## ZMO1842 FAD:protein FMN transferase in Zymomonas mobilis

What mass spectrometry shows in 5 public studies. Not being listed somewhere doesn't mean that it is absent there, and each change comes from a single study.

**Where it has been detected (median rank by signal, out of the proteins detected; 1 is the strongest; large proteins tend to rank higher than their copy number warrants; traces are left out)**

* cultured cells  rank 790 of 1500 (4 studies, 550 to 860)

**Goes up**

* cell pellets of Zymomonas mobilis ZM4 expressing Caulobacter crescentus glycosyl hydrolase GH3 | cellobiose-adapted growth vs glucose growth | 2.3× (n=3)
* Zymomonas mobilis ZM4 cells grown in minimal medium with glucose vs Zymomonas mobilis ZM4 cells grown in rich medium with glucose | minimal vs rich medium, anaerobic, growth phase | 4.1× (n=3)
* Zymomonas mobilis ZM4 cells grown in minimal medium with glucose vs Zymomonas mobilis ZM4 cells grown in rich medium with glucose | minimal vs rich medium, anaerobic, stationary phase | 4.3× (n=3)
* Zymomonas mobilis ZM4 cultures grown anaerobically | 25% hydrolysate vs minimal medium | 2.1× (n=3)
* Zymomonas mobilis ZM4 cultures grown anaerobically | 0.1 M isobutanol vs untreated minimal medium | 2.1× (n=4)
* Zymomonas mobilis ZM4 cultures grown anaerobically | 0.15 M isobutanol vs untreated minimal medium | 4.9× (n=4)

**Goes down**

* Zymomonas mobilis ZM4 cultures in minimal glucose medium | oxygen exposure for 60 min vs anaerobic time zero | 1.8× (n=3)
* Zymomonas mobilis ZM4 cultures in minimal glucose medium | oxygen exposure for 120 min vs anaerobic time zero | 1.8× (n=3)
* cell pellets of Zymomonas mobilis ZM4 expressing Caulobacter crescentus glycosyl hydrolase GH3 | sucrose-adapted growth vs glucose growth | 1.6× (n=3)
* Zymomonas mobilis ZM4 cells grown in rich medium with glucose | aerobic vs anaerobic growth, rich medium, growth phase | 2.1× (n=3)
* Zymomonas mobilis ZM4 cells grown in rich medium with glucose | aerobic vs anaerobic growth, rich medium, stationary phase | 9.1× (n=3)
* anaerobic minimal-medium cultures of Zymomonas mobilis ZM4 grown on glucose | 15 mM NH4Cl added for 60 min vs N2-fixing control without ammonium | 3× (n=2)
* anaerobic minimal-medium cultures of Zymomonas mobilis ZM4 grown on glucose | 15 mM NH4Cl added for 120 min vs N2-fixing control without ammonium | 2.2× (n=2)
* anaerobic minimal-medium cultures of Zymomonas mobilis ZM4 grown on glucose | 6 h vs first sample during ammonium-limited shift to N2 fixation | 3.2× (n=3)